## Toxoplasma gondii Putative histone lysine methyltransferase, SET (TGGT1_294610)

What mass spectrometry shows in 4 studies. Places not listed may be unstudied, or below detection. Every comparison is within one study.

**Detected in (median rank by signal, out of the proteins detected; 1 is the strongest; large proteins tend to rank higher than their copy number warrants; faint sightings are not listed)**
* tachyzoites: rank 760 of 4800 (2 studies, 400 to 1100)
* cultured cells: rank 1500 of 2600 (1 study)

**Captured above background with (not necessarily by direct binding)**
* TgTEP-TurboID vs wild type, 30 min biotin, in streptavidin pull-downs of biotinylated proteins from Toxoplasma gondii RH tachyzoites: quantified only in TgTEP-TurboID 30 min (n=3)